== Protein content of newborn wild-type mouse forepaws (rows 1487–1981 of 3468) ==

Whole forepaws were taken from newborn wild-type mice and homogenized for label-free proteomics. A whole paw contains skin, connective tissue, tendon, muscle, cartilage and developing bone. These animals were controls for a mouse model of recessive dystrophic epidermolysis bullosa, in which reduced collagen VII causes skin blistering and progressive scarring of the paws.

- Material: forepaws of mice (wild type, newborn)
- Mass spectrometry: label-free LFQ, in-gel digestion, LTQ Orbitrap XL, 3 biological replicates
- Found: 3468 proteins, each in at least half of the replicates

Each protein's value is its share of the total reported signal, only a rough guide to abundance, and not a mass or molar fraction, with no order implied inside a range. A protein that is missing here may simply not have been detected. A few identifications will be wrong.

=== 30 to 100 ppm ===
ATP-binding cassette sub-family D member 3 (Abcd3); Short/branched chain specific acyl-CoA dehydrogenase, mitochondrial (Acadsb); Cytosolic acyl coenzyme A thioester hydrolase (Acot7); Low molecular weight phosphotyrosine protein phosphatase (Acp1); Beta-centractin (Actr1b); Adenylosuccinate lyase (Adsl); Mitochondrial inner membrane m-AAA protease component AFG3L2 (Afg3l2); Glycogen debranching enzyme (Agl); Putative adenosylhomocysteinase 3 (Ahcyl2); Apoptosis-inducing factor 1, mitochondrial (Aifm1); Aminoacyl tRNA synthase complex-interacting multifunctional protein 2 (Aimp2); Aflatoxin B1 aldehyde reductase member 2 (Akr7a2); CD166 antigen (Alcam); Aldehyde dehydrogenase family 16 member A1 (Aldh16a1); Mitochondrial 10-formyltetrahydrofolate dehydrogenase (Aldh1l2); Aldehyde dehydrogenase family 3 member B2 (Aldh3b2); Methylmalonate-semialdehyde/malonate-semialdehyde dehydrogenase [acylating], mitochondrial (Aldh6a1); AMP deaminase 1 (Ampd1); Anaphase-promoting complex subunit 4 (Anapc4); Angiopoietin-related protein 2 (Angptl2); Amine oxidase [copper-containing] 3 (Aoc3); Serum amyloid P-component (Apcs); Acylamino-acid-releasing enzyme (Apeh); Adipocyte plasma membrane-associated protein (Apmap); DCC-interacting protein 13-alpha (Appl1).
ADP-ribosylation factor 5 (Arf5); Arfaptin-1 (Arfip1); Rho guanine nucleotide exchange factor 1 (Arhgef1); Rho guanine nucleotide exchange factor 2 (Arhgef2); Rho guanine nucleotide exchange factor 7 (Arhgef7); PRA1 family protein 3 (Arl6ip5); Actin-related protein 2/3 complex subunit 1A (Arpc1a); Argininosuccinate synthase (Ass1); Protein ATP1B4 (Atp1b4); ATP synthase peripheral stalk subunit F6, mitochondrial (Atp5pf); V-type proton ATPase subunit H (Atp6v1h); Ataxin-10 (Atxn10); BAG family molecular chaperone regulator 1 (Bag1); BAG family molecular chaperone regulator 3 (Bag3); Basal cell adhesion molecule (Bcam); Pre-mRNA-splicing factor SPF27 (Bcas2); D-beta-hydroxybutyrate dehydrogenase, mitochondrial (Bdh1); Biliverdin reductase A (Blvra); Serine hydrolase BPHL (Bphl); Basigin (Bsg); Mitotic checkpoint protein BUB3 (Bub3); Carbonic anhydrase 13 (Ca13); Calcium-binding protein 39 (Cab39); Cullin-associated NEDD8-dissociated protein 2 (Cand2); Cysteine--tRNA ligase, cytoplasmic (Cars1).
Peripheral plasma membrane protein CASK (Cask); Chromobox protein homolog 1 (Cbx1); Chromobox protein homolog 5 (Cbx5); Cell division cycle and apoptosis regulator protein 1 (Ccar1); PAT complex subunit CCDC47 (Ccdc47); CD2-associated protein (Cd2ap); CD81 antigen (Cd81); Complement factor B (Cfb); Complement factor D (Cfd); MICOS complex subunit Mic19 (Chchd3); Charged multivesicular body protein 2b (Chmp2b); Chromatin target of PRMT1 protein (Chtop); CDGSH iron-sulfur domain-containing protein 2 (Cisd2); Cytoskeleton-associated protein 5 (Ckap5); Clathrin light chain B (Cltb); Leukocyte cell-derived chemotaxin 1 (Cnmd); CCR4-NOT transcription complex subunit 1 (Cnot1); 2',3'-cyclic-nucleotide 3'-phosphodiesterase (Cnp); Collagen alpha-1(IV) chain (Col4a1); Collectin-12 (Colec12); COP9 signalosome complex subunit 5 (Cops5); COP9 signalosome complex subunit 6 (Cops6); Coatomer subunit zeta-2 (Copz2); Cytochrome c oxidase subunit 5B, mitochondrial (Cox5b); Cytochrome c oxidase subunit 6B1 (Cox6b1).
Cytochrome c oxidase subunit 7A2, mitochondrial (Cox7a2); Oxygen-dependent coproporphyrinogen-III oxidase, mitochondrial (Cpox); Cleavage and polyadenylation specificity factor subunit 6 (Cpsf6); Casein kinase I isoform alpha (Csnk1a1); Cystatin domain containing 4 (Cstdc4); Collagen triple helix repeat-containing protein 1 (Cthrc1); Dipeptidyl peptidase 1 (Ctsc); Pro-cathepsin H (Ctsh); Cullin-4A (Cul4a); DAZ-associated protein 1 (Dazap1); Drebrin (Dbn1); Dephospho-CoA kinase domain-containing protein (Dcakd); N(G),N(G)-dimethylarginine dimethylaminohydrolase 1 (Ddah1); D-dopachrome decarboxylase (Ddt); ATP-dependent RNA helicase DDX19A (Ddx19a); ATP-dependent RNA helicase DDX3Y (Ddx3y); ATP-dependent RNA helicase DDX42 (Ddx42); Protein DEK (Dek); Dihydrofolate reductase (Dhfr); Dehydrogenase/reductase SDR family member 1 (Dhrs1); Exosome complex exonuclease RRP44 (Dis3); DnaJ homolog subfamily A member 1 (Dnaja1); DnaJ homolog subfamily B member 11 (Dnajb11); DNA (cytosine-5)-methyltransferase 1 (Dnmt1); DNA (cytosine-5)-methyltransferase 3A (Dnmt3a).
Dipeptidase 1 (Dpep1); Developmentally-regulated GTP-binding protein 2 (Drg2); Dynein light chain Tctex-type 1 (Dynlt1); Dysferlin (Dysf); Delta(3,5)-Delta(2,4)-dienoyl-CoA isomerase, mitochondrial (Ech1); Ethylmalonyl-CoA decarboxylase (Echdc1); Extracellular matrix protein 1 (Ecm1); Proteasome adapter and scaffold protein ECM29 (Ecpas); Enhancer of mRNA-decapping protein 4 (Edc4); Eukaryotic translation initiation factor 3 subunit J-A (Eif3j1/Eif3j2); Eukaryotic translation initiation factor 5 (Eif5); Eukaryotic translation initiation factor 5B (Eif5b); Elongin-C (Eloc); Elongator complex protein 1 (Elp1); Elongator complex protein 3 (Elp3); EMILIN-3 (Emilin3); Protein enabled homolog (Enah); Ectonucleotide pyrophosphatase/phosphodiesterase family member 1 (Enpp1); Band 4.1-like protein 3 (Epb41l3); Epidermal growth factor receptor kinase substrate 8-like protein 2 (Eps8l2); Eukaryotic peptide chain release factor subunit 1 (Etf1); Electron transfer flavoprotein-ubiquinone oxidoreductase, mitochondrial (Etfdh); FERM, ARHGEF and pleckstrin domain-containing protein 1 (Farp1); Protocadherin Fat 4 (Fat4); Flap endonuclease 1 (Fen1).
Peptidyl-prolyl cis-trans isomerase FKBP2 (Fkbp2); Peptidyl-prolyl cis-trans isomerase FKBP7 (Fkbp7); Protein flightless-1 homolog (Flii); Flotillin-2 (Flot2); Formin-like protein 3 (Fmnl3); Dimethylaniline monooxygenase [N-oxide-forming] 2 (Fmo2); Fibronectin type III domain-containing protein 1 (Fndc1); Protein farnesyltransferase/geranylgeranyltransferase type-1 subunit alpha (Fnta); Guanidinoacetate N-methyltransferase (Gamt); ATPase GET3 (Get3); Glutamine--fructose-6-phosphate aminotransferase [isomerizing] 1 (Gfpt1); ADP-ribosylation factor-binding protein GGA1 (Gga1); Beta-galactosidase (Glb1); Glia maturation factor beta (Gmfb); Guanine nucleotide-binding protein subunit alpha-11 (Gna11); Golgin B1 (Golgb1); Golgi integral membrane protein 4 (Golim4); Golgi phosphoprotein 3 (Golph3); COP9 signalosome complex subunit 1 (Gps1); Glyoxylate reductase/hydroxypyruvate reductase (Grhpr); Gasdermin-C (Gsdmc); Maleylacetoacetate isomerase (Gstz1); GTP-binding protein 1 (Gtpbp1); Glycogen [starch] synthase, muscle (Gys1); H1 histone family, member X (H1f10).
Histone deacetylase 1 (Hdac1); Beta-hexosaminidase subunit alpha (Hexa); 3-hydroxyisobutyrate dehydrogenase, mitochondrial (Hibadh); 3-hydroxyisobutyryl-CoA hydrolase, mitochondrial (Hibch); Adenosine 5'-monophosphoramidase HINT2 (Hint2); Hydroxymethylglutaryl-CoA synthase, cytoplasmic (Hmgcs1); Heterogeneous nuclear ribonucleoprotein D-like (Hnrnpdl); Heterogeneous nuclear ribonucleoprotein H3 (Hnrnph3); Heterogeneous nuclear ribonucleoprotein L-like (Hnrnpll); Heterogeneous nuclear ribonucleoprotein U-like protein 1 (Hnrnpul1); Protein Hook homolog 3 (Hook3); Haptoglobin (Hp); GTPase HRas (Hras); E3 ubiquitin-protein ligase HUWE1 (Huwe1); Immunoglobulin kappa constant (Igkc); Inhibitor of nuclear factor kappa-B kinase-interacting protein (Ikbip); Importin-11 (Ipo11); Ras GTPase-activating-like protein IQGAP2 (Iqgap2); Isochorismatase domain-containing protein 2A (Isoc2a); Integrin beta-4 (Itgb4); Inosine triphosphate pyrophosphatase (Itpa); Isovaleryl-CoA dehydrogenase, mitochondrial (Ivd); Alpha-ketoglutarate dehydrogenase component 4 (Kgd4); Keratin 83 (Krt83); Laminin subunit beta-2 (Lamb2).
Ragulator complex protein LAMTOR1 (Lamtor1); Glutathione S-transferase LANCL1 (Lancl1); La-related protein 1 (Larp1); Legumain (Lgmn); Protein lin-7 homolog C (Lin7c); LIM and cysteine-rich domains protein 1 (Lmcd1); Protein-lysine 6-oxidase (Lox); Lipoma-preferred partner homolog (Lpp); U6 snRNA-associated Sm-like protein LSm4 (Lsm4); Putative RNA-binding protein Luc7-like 2 (Luc7l2); Latexin (Lxn); Melanoma-associated antigen D1 (Maged2); Amine oxidase [flavin-containing] A (Maoa); Amine oxidase [flavin-containing] B (Maob); Microtubule-associated protein 1B (Map1b); Dual specificity mitogen-activated protein kinase kinase 1 (Map2k1); Matrilin-2 (Matn2); Methyl-CpG-binding domain protein 3 (Mbd3); Myelin basic protein (Mbp); Midasin (Mdn1); Magnesium-dependent phosphatase 1 (Mdp1); Protein MEMO1 (Memo1); Myeloperoxidase (Mpo); Metastasis-associated protein MTA1 (Mta1); Protein LYRIC (Mtdh).
Monofunctional C1-tetrahydrofolate synthase, mitochondrial (Mthfd1l); NADH-ubiquinone oxidoreductase chain 5 (Mtnd5); Metaxin-2 (Mtx2); Myosin regulatory light chain 2, ventricular/cardiac muscle isoform (Myl2); Unconventional myosin-XVIIIa (Myo18a); Nicotinamide phosphoribosyltransferase (Nampt); Nuclear cap-binding protein subunit 1 (Ncbp1); Protein NDRG1 (Ndrg1); NADH dehydrogenase [ubiquinone] 1 alpha subcomplex subunit 6 (Ndufa6); NADH dehydrogenase [ubiquinone] 1 alpha subcomplex subunit 8 (Ndufa8); NADH dehydrogenase [ubiquinone] 1 beta subcomplex subunit 4 (Ndufb4); NADH dehydrogenase [ubiquinone] 1 beta subcomplex subunit 5, mitochondrial (Ndufb5); NADH dehydrogenase [ubiquinone] 1 beta subcomplex subunit 6 (Ndufb6); NADH dehydrogenase [ubiquinone] iron-sulfur protein 6, mitochondrial (Ndufs6); Neudesin (Nenf); Nuclear factor 1 X-type (Nfix); NmrA-like family domain-containing protein 1 (Nmral1); BOS complex subunit NOMO1 (Nomo1); ADP-sugar pyrophosphatase (Nudt5); Nuclear pore complex protein Nup133 (Nup133); Nuclear pore complex protein Nup155 (Nup155); Nucleoporin 205 (Nup205); Nuclear pore complex protein Nup98-Nup96 (Nup98); 5-oxoprolinase (Oplah); Ig kappa chain V-V region HP 93G7 (P01645).
Endoplasmic reticulum protein SC65 (P3h4); Polyadenylate-binding protein 2 (Pabpn1); Platelet-activating factor acetylhydrolase IB subunit beta (Pafah1b1); Bifunctional 3'-phosphoadenosine 5'-phosphosulfate synthase 1 (Papss1); Choline-phosphate cytidylyltransferase A (Pcyt1a); Programmed cell death protein 4 (Pdcd4); Programmed cell death protein 5 (Pdcd5); Protein disulfide-isomerase A5 (Pdia5); Sister chromatid cohesion protein PDS5 homolog A (Pds5a); Proline-, glutamic acid- and leucine-rich protein 1 (Pelp1); Prefoldin subunit 5 (Pfdn5); Phosphopentomutase (Pgm2); Membrane-associated progesterone receptor component 2 (Pgrmc2); 14 kDa phosphohistidine phosphatase (Phpt1); Peptidyl-prolyl cis-trans isomerase NIMA-interacting 1 (Pin1); Phosphatidylinositol transfer protein beta isoform (Pitpnb); Phospholipase A-2-activating protein (Plaa); Phospholipase B-like 1 (Plbd1); 1-phosphatidylinositol 4,5-bisphosphate phosphodiesterase beta-3 (Plcb3); Pyridoxal phosphate homeostasis protein (Plpbp); Plexin-B2 (Plxnb2); Phosphomannomutase 2 (Pmm2); Pinin (Pnn); Pyridoxine-5'-phosphate oxidase (Pnpo); DNA-directed RNA polymerase II subunit RPB2 (Polr2b).
DNA-directed RNA polymerases I, II, and III subunit RPABC3 (Polr2h); Serine/threonine-protein phosphatase PP1-gamma catalytic subunit (Ppp1cc); Protein phosphatase 1 regulatory subunit 12A (Ppp1r12a); Serine/threonine-protein phosphatase 2A 55 kDa regulatory subunit B alpha isoform (Ppp2r2a); Serine/threonine-protein phosphatase 2A 56 kDa regulatory subunit (Ppp2r5d); Protein phosphatase 3 catalytic subunit alpha (Ppp3ca); U4/U6 small nuclear ribonucleoprotein Prp31 (Prpf31); Pre-mRNA-processing factor 6 (Prpf6); Ribose-phosphate pyrophosphokinase 1 (Prps1); Proactivator polypeptide-like 1 (Psapl1); 26S proteasome non-ATPase regulatory subunit 9 (Psmd9); Proteasome activator complex subunit 3 (Psme3); Paraspeckle component 1 (Pspc1); Polypyrimidine tract-binding protein 3 (Ptbp3); Prostaglandin E synthase 3 (Ptges3); Prothymosin alpha (Ptma); Peroxidasin homolog (Pxdn); Pyrroline-5-carboxylate reductase 3 (Pycr3); Ras-related protein Rab-5B (Rab5b); Ras-related protein Rab-8A (Rab8a); UV excision repair protein RAD23 homolog A (Rad23a); Ras-related protein Ral-B (Ralb); Rap1 GTPase-GDP dissociation stimulator 1 (Rap1gds1); Ras-related protein Rap-2b (Rap2b); Serine hydrolase RBBP9 (Rbbp9).
Protein RER1 (Rer1); Oligoribonuclease, mitochondrial (Rexo2); Rho-related GTP-binding protein RhoG (Rhog); Ribonuclease 4 (Rnase4); Large ribosomal subunit protein eL39 (Rpl39); Protein S100-A16 (S100a16); Phosphatidylinositol-3-phosphatase SAC1 (Sacm1l); Scaffold attachment factor B1 (Safb); U4/U6.U5 tri-snRNP-associated protein 1 (Sart1); Spliceosome associated factor 3, U4/U6 recycling protein (Sart3); Ribosome maturation protein SBDS (Sbds); Lysosome membrane protein 2 (Scarb2); Scinderin (Scin); Retinoid-inducible serine carboxypeptidase (Scpep1); Protein SEC13 homolog (Sec13); SEC24 homolog C, COPII coat complex component (Sec24c); Protein transport protein Sec61 subunit beta (Sec61b); Selenide, water dikinase 1 (Sephs1); Septin-5 (Septin5); Septin-8 (Septin8); Plasminogen activator inhibitor 2, macrophage (Serpinb2); Serpin B7 (Serpinb7); Splicing factor 3B subunit 6 (Sf3b6); Sideroflexin-1 (Sfxn1); Sphingosine-1-phosphate lyase 1 (Sgpl1).
Small glutamine-rich tetratricopeptide repeat-containing protein alpha (Sgta); Endophilin-B1 (Sh3glb1); Serine hydroxymethyltransferase, cytosolic (Shmt1); Tricarboxylate transport protein, mitochondrial (Slc25a1); Mitochondrial adenyl nucleotide antiporter SLC25A24 (Slc25a24); SWI/SNF-related matrix-associated actin-dependent regulator of chromatin subfamily A member 4 (Smarca4); Structural maintenance of chromosomes protein 4 (Smc4); Synaptosomal-associated protein 23 (Snap23); U5 small nuclear ribonucleoprotein 40 kDa protein (Snrnp40); U1 small nuclear ribonucleoprotein C (Snrpc); Small nuclear ribonucleoprotein F (Snrpf); Sorting nexin-1 (Snx1); Protein SON (Son); Signal peptidase complex subunit 2 (Spcs2); Signal peptidase complex subunit 3 (Spcs3); Sorcin (Sri); Signal recognition particle 14 kDa protein (Srp14); Signal recognition particle subunit SRP54 (Srp54); Sushi-repeat-containing protein SRPX (Srpx); Serine/arginine-rich splicing factor 5 (Srsf5); Translocon-associated protein subunit gamma (Ssr3); Cohesin subunit SA-2 (Stag2); Signal transducer and activator of transcription 1 (Stat1); Stomatin (Stom); Stomatin-like protein 2, mitochondrial (Stoml2).
Striatin (Strn); Protein SGT1 homolog (Sugt1); Sulfotransferase 2B1 (Sult2b1); Transcription elongation factor SPT5 (Supt5h); Switch-associated protein 70 (Swap70); Synaptopodin-2 (Synpo2); TRPM8 channel-associated factor 2 (Tcaf2); Transcription elongation regulator 1 (Tcerg1); Testis-expressed protein 10 (Tex10); Nucleolysin TIAR (Tial1); Mitochondrial import inner membrane translocase subunit Tim13 (Timm13); Tight junction protein 1 (Tjp1); Transmembrane protein 214 (Tmem214); Thioredoxin-related transmembrane protein 1 (Tmx1); Troponin C, slow skeletal and cardiac muscles (Tnnc1); Troponin I, slow skeletal muscle (Tnni1); Transportin-3 (Tnpo3); Mitochondrial import receptor subunit TOM22 homolog (Tomm22); Mitochondrial import receptor subunit TOM40 homolog (Tomm40); Mitochondrial import receptor subunit TOM70 (Tomm70); Heat shock protein 75 kDa, mitochondrial (Trap1); CCA tRNA nucleotidyltransferase 1, mitochondrial (Trnt1); TSC22 domain family protein 1 (Tsc22d1/Tsc22d2); Translocator protein (Tspo); Thioredoxin reductase 1, cytoplasmic (Txnrd1).
U2 snRNP-associated SURP motif-containing protein (U2surp); UDP-N-acetylhexosamine pyrophosphorylase-like protein 1 (Uap1l1); Ubiquitin-like modifier-activating enzyme 6 (Uba6); Ubiquitin-conjugating enzyme E2 D3 (Ube2d3); UBX domain-containing protein 1 (Ubxn1); Ubiquitin-fold modifier-conjugating enzyme 1 (Ufc1); E3 UFM1-protein ligase 1 (Ufl1); Protein unc-45 homolog B (Unc45b); Cytochrome b-c1 complex subunit 9 (Uqcr10); 5-hydroxyisourate hydrolase (Urah); Uroporphyrinogen decarboxylase (Urod); Ubiquitin carboxyl-terminal hydrolase 15 (Usp15); Ubiquitin carboxyl-terminal hydrolase 9X (Usp9x); Vesicle-associated membrane protein 3 (Vamp3); Vasodilator-stimulated phosphoprotein (Vasp); Vacuolar protein sorting-associated protein 26A (Vps26a); Vacuolar protein sorting-associated protein 4B (Vps4b); Exportin-7 (Xpo7); Zinc finger protein 185 (Zfp185).

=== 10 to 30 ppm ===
Arf-GAP with coiled-coil, ANK repeat and PH domain-containing protein 2 (Acap2); Golgi resident protein GCP60 (Acbd3); ADP-dependent glucokinase (Adpgk); Acylglycerol kinase, mitochondrial (Agk); Agrin (Agrn); AP-1 complex subunit mu-1 (Ap1m1); ADP-ribosylation factor GTPase-activating protein 2 (Arfgap2); Sodium/potassium-transporting ATPase subunit beta-3 (Atp1b3); Plasma membrane calcium-transporting ATPase 1 (Atp2b1); V-type proton ATPase subunit G 1 (Atp6v1g1); Ataxin-2-like protein (Atxn2l); Brain acid soluble protein 1 (Basp1); Voltage-dependent calcium channel subunit alpha-2/delta-1 (Cacna2d1); Calcium/calmodulin-dependent protein kinase type II subunit delta (Camk2d); Caspase-3 (Casp3); Protein CDV3 (Cdv3); Carboxylesterase 1C (Ces1c); Clathrin interactor 1 (Clint1); Clusterin (Clu); Ubiquinone biosynthesis monooxygenase COQ6, mitochondrial (Coq6); Cytochrome c oxidase subunit 6C (Cox6c); Cysteine and glycine-rich protein 2 (Csrp2); Cullin-2 (Cul2); CYFIP-related Rac1 interactor B (Cyrib); Protein DDI1 homolog 2 (Ddi2); ATP-dependent RNA helicase DDX18 (Ddx18); Dehydrogenase/reductase SDR family member 4 (Dhrs4); Disks large homolog 1 (Dlg1); DnaJ homolog subfamily C member 10 (Dnajc10).
Cytoplasmic dynein 1 light intermediate chain 2 (Dync1li2); Translation initiation factor eIF2B subunit alpha (Eif2b1); Endoplasmic reticulum membrane protein complex subunit 7 (Emc7); Glutamate--cysteine ligase regulatory subunit (Gclm); GTPase IMAP family member 4 (Gimap4); GMP reductase 1 (Gmpr); Guanine nucleotide-binding protein G(i) subunit alpha-3 (Gnai3); Golgin subfamily A member 2 (Golga2); GrpE protein homolog 1, mitochondrial (Grpel1); Glutathione reductase, mitochondrial (Gsr); Beta-glucuronidase (Gusb); Globin b1 (Hbb-y); Huntingtin-interacting protein 1 (Hip1); Isocitrate dehydrogenase [NAD] subunit gamma 1, mitochondrial (Idh3g); Interferon-induced transmembrane protein 3 (Ifitm3); Interleukin-1 receptor antagonist protein (Il1rn); Integrator complex subunit 3 (Ints3); Integrin beta-5 (Itgb5); KN motif and ankyrin repeat domain-containing protein 2 (Kank2); Keratin, type I cytoskeletal 18 (Krt18); Keratin, type I cytoskeletal 23 (Krt23); Keratin, type I cytoskeletal 27 (Krt27); Keratin, type II cytoskeletal 7 (Krt7); Keratin-associated protein (Krtap13-1); Laminin subunit alpha-5 (Lama5); U6 snRNA-associated Sm-like protein LSm3 (Lsm3); ADP-ribose glycohydrolase MACROD1 (Macrod1); Dual specificity mitogen-activated protein kinase kinase 4 (Map2k4); Methylmalonyl-CoA mutase, mitochondrial (Mmut).
MOB kinase activator 1A (Mob1a); Putative helicase MOV-10 (Mov10); Large ribosomal subunit protein bL28m (Mrpl28); Major urinary protein 2 (Mup2); Myosin-14 (Myh14); Unconventional myosin-Ie (Myo1e); Unconventional myosin-VI (Myo6); NEDD8-activating enzyme E1 regulatory subunit (Nae1); Condensin complex subunit 1 (Ncapd2); NADH dehydrogenase [ubiquinone] 1 alpha subcomplex subunit 2 (Ndufa2); E3 ubiquitin-protein ligase NEDD4-like (Nedd4l); H/ACA ribonucleoprotein complex subunit 2 (Nhp2); NIF3-like protein 1 (Nif3l1); Neurolysin, mitochondrial (Nln); Glycylpeptide N-tetradecanoyltransferase 1 (Nmt1); Nucleoplasmin-3 (Npm3); Tudor-interacting repair regulator protein (Nudt16l1); Nuclear pore complex protein Nup160 (Nup160); Odorant-binding protein 1a (Obp1a); UDP-N-acetylglucosamine--peptide N-acetylglucosaminyltransferase 110 kDa subunit (Ogt); Oxysterol-binding protein-related protein 1 (Osbpl1a); Oxysterol-binding protein-related protein 9 (Osbpl9); Oligosaccharyltransferase complex subunit OSTC (Ostc); Serine/threonine-protein kinase OSR1 (Oxsr1); Protein PBDC1 (Pbdc1); Programmed cell death protein 10 (Pdcd10); Pyridoxal kinase (Pdxk); Prefoldin subunit 2 (Pfdn2); Mitochondrial-processing peptidase subunit alpha (Pmpca).
U4/U6 small nuclear ribonucleoprotein Prp3 (Prpf3); Prostamide/prostaglandin F synthase (Prxl2b); Phosphoserine phosphatase (Psph); Tyrosine-protein phosphatase non-receptor type 11 (Ptpn11); Tyrosine-protein phosphatase non-receptor type 2 (Ptpn2); Parvalbumin alpha (Pvalb); Pyrroline-5-carboxylate reductase 2 (Pycr2); Sulfhydryl oxidase 1 (Qsox1); Ran-binding protein 3 (Ranbp3); Small ribosomal subunit protein eS27-like (Rps27l); Reticulon-3 (Rtn3); Sterol carrier protein 2 (Scp2); Signal peptidase complex catalytic subunit SEC11A (Sec11a); Protein transport protein Sec61 subunit gamma (Sec61g); Selenoprotein F (Selenof); SH3 domain-binding protein 1 (Sh3bp1); Superkiller complex protein 8 (Skic8); Mitochondrial dicarboxylate carrier (Slc25a10); Electrogenic aspartate/glutamate antiporter SLC25A13, mitochondrial (Slc25a13); WD40 repeat-containing protein SMU1 (Smu1); SRSF protein kinase 2 (Srpk2); Serine/arginine repetitive matrix protein 2 (Srrm2); Serine/arginine-rich splicing factor 9 (Srsf9); Signal transducing adapter molecule 1 (Stam); Serine/threonine-protein kinase 24 (Stk24); Synaptopodin 2-like protein (Synpo2l); Tumor-associated calcium signal transducer 2 (Tacstd2); Tubulin-folding cofactor B (Tbcb); Transducin beta-like protein 2 (Tbl2).
Treacle protein (Tcof1); Mitochondrial import inner membrane translocase subunit TIM50 (Timm50); Tensin-1 (Tns1); Tubulin polymerization-promoting protein (Tppp); Tumor susceptibility gene 101 protein (Tsg101); UDP-N-acetylhexosamine pyrophosphorylase (Uap1); Vacuolar protein sorting-associated protein VTA1 homolog (Vta1); WW domain-binding protein 11 (Wbp11); Pre-mRNA-splicing factor SYF1 (Xab2); 5'-3' exoribonuclease 2 (Xrn2).